**Fam131b, Protein FAM131B, Mus musculus**

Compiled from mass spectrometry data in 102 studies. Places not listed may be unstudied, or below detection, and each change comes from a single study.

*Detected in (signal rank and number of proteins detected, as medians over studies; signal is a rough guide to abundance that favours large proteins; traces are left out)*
- olfactory bulb — rank 650 of 3600 (1 study)
- thalamus — rank 1600 of 8800 (1 study)
- Purkinje cells — rank 1100 of 2600 (1 study)
- dentate gyrus — rank 1500 of 3800 (2 studies, 1200 to 1900)
- cerebellum — rank 1800 of 5500 (7 studies, 1100 to 3400)
- frontal cortex — rank 1900 of 4200 (1 study)
- hypothalamus — rank 2500 of 6300 (5 studies, 400 to 3500)
- brain — rank 2400 of 5900 (29 studies, middle half 1800 to 2800)
- striatum — rank 2400 of 5100 (7 studies, 1200 to 3300)
- hippocampus — rank 2400 of 5100 (22 studies, middle half 1800 to 2900)
- cerebral cortex — rank 2700 of 5600 (12 studies, middle half 1500 to 3100)
- cortex — rank 2600 of 5400 (2 studies, 2400 to 2800)
- prefrontal cortex — rank 2800 of 5600 (4 studies, 2600 to 3800)
- corpus callosum — rank 2700 of 5100 (2 studies, 2500 to 3000)
- astrocytes — rank 4100 of 6200 (1 study)
- hippocampal neurons — rank 4700 of 8000 (1 study)
- cortical neurons — rank 4900 of 8600 (1 study)
- forebrain — rank 5100 of 7600 (1 study)
- primary neurons — rank 5800 of 9200 (1 study)

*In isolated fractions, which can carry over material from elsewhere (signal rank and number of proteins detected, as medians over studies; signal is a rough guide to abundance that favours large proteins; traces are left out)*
- brain, membranes — rank 1200 of 4600 (1 study)
- hippocampus, synaptosomes — rank 1600 of 5600 (2 studies, 800 to 2400)
- cerebral cortex, synaptoneurosomes — rank 2200 of 8600 (1 study)
- cerebral cortex, synaptosomes — rank 2300 of 8100 (1 study)

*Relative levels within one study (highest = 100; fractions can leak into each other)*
- brain 100, liver 37, kidney 21
- brain 100, liver 15, kidney 13
- dorsal spinal cord 100, dorsal root ganglion 31

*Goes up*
- 4 weeks vs 1 week of age [brain of C57BL/6J mice]: 1.9-fold (n=9)

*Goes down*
- Mfn2 knockout vs control, at 8 weeks [YFP-high sorted Purkinje neurons of mice]: 1.6-fold (n=3)

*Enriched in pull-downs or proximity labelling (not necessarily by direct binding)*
- TGOLN BioID pull-down vs luciferase BioID control [BioID streptavidin pull-downs from cultured mouse cortical neurons]: 2.4-fold (n=3)
- APEX2-CDK3 proximity labeling vs control AAV [biotin-phenol proximity-labeled streptavidin pull-downs from AAV-infected primary mouse cortical neurons]: 6.2-fold (n=3)
- APEX2 labeling vs APEX2-negative control [streptavidin pull-downs from striatum of adult mice with APEX2 expressed in dopaminergic neurons]: quantified only in Str APEX2 (n=4)

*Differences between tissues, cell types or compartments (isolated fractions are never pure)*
- isolated brain endothelial cells vs full brain tissue [Mus musculus]: 12-fold lower (n=4)
- cerebellum vs hippocampus, males [Mus musculus synaptic membranes]: 1.5-fold higher (n=4)
- dorsal spinal cord vs dorsal root ganglia [Mus musculus]: 3.2-fold higher (n=6)
- kidney vs brain [Mus musculus]: 4.9-fold lower (n=2)
- kidney vs brain [Mus musculus]: 7.7-fold lower (n=2)
- liver vs brain [Mus musculus]: 2.7-fold lower (n=2)
- liver vs brain [Mus musculus]: 7-fold lower (n=2)

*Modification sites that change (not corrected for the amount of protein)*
- S117 phosphorylation (Q3TY60): chronic insulin vs untreated, both insulin-stimulated [mouse 3T3-L1 adipocytes differentiated in culture]: 1.8-fold higher (n=4)
- S117 phosphorylation (Q3TY60): TNF vs untreated, both insulin-stimulated [mouse 3T3-L1 adipocytes differentiated in culture]: 2.4-fold higher (n=4)
- S117 phosphorylation (Q3TY60): TNF vs untreated, both unstimulated [mouse 3T3-L1 adipocytes differentiated in culture]: 2.1-fold higher (n=4)
- S117 phosphorylation (Q3TY60): HBSS starvation (1 h) vs fed DMEM, in ULK1-re-expressing cells [ULK1/ULK2 double knockout mouse embryonic fibroblasts]: 1.9-fold lower (n=5)